Plasmodium falciparum PF3D7_1453900 – Uncharacterized protein

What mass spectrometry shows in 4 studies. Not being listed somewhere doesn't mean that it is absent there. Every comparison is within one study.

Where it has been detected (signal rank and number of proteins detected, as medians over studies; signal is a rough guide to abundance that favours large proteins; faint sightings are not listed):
* cultured cells (Plasmodium falciparum with Homo sapiens) | no. 1300 of 2500 (1 study)
* gametocytes | no. 1800 of 4300 (1 study)
* cultured cells | no. 2000 of 3800 (2 studies, 1800 to 2300)
* asexual blood stage (Plasmodium falciparum with Homo sapiens) | no. 2600 of 5900 (1 study)